Title: mpc-1 – Probable mitochondrial pyruvate carrier 1 in Caenorhabditis elegans [Q21828]

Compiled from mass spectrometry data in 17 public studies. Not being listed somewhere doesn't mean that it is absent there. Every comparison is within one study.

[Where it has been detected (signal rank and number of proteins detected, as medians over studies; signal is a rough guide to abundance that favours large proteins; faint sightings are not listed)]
* gravid adult [rank 810 of 3400 (1 study)]
* intestine [rank 690 of 2100 (1 study)]
* whole organism [rank 1100 of 4500 (3 studies, 1000 to 1100)]
* larva [rank 1300 of 3300 (1 study)]
* adult worm [rank 1200 of 2100 (1 study)]
* young adult [rank 2000 of 4900 (1 study)]
* whole body [rank 2100 of 5200 (4 studies, 660 to 3200)]
* whole animal [rank 2200 of 5500 (2 studies, 1400 to 3000)]
* L4 larva [rank 2400 of 6000 (1 study)]
* dauer larva [rank 1800 of 3100 (1 study)]
* gonad [rank 1600 of 2500 (1 study)]

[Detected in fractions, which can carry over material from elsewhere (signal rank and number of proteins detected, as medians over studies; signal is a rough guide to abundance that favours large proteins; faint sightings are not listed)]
* whole animal, insoluble fraction [rank 500 of 3900 (1 study)]
* whole animal, polysomes [rank 720 of 2900 (1 study)]

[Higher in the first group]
* adult day 10 vs adult day 1 [single whole adult Caenorhabditis elegans worms]: 1.5-fold (n=10)
* GCN1 mutant vs wild type, young [polysome fraction of Caenorhabditis elegans]: 1.8-fold (n=3)
* added Sip1 vs no added chaperone [insoluble fraction of lysate from non-synchronized hsp-17 deletion Caenorhabditis elegans heated at 37 °C]: 2.7-fold (n=4)

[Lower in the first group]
* day 6 vs day 0, wild type [insoluble protein aggregates from Caenorhabditis elegans]: 3.4-fold (n=3)
* ufd-3 mutant vs wild type [whole Caenorhabditis elegans worms]: 1.7-fold (n=3)

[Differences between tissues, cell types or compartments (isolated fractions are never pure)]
* gonad vs intestine, single-worm tissue [Caenorhabditis elegans]: 8.5-fold lower (n=6)
* gonad vs intestine, tissue pooled from five worms [Caenorhabditis elegans]: 12-fold lower (n=4)
* gonad vs intestine [Caenorhabditis elegans]: 13-fold lower (n=3)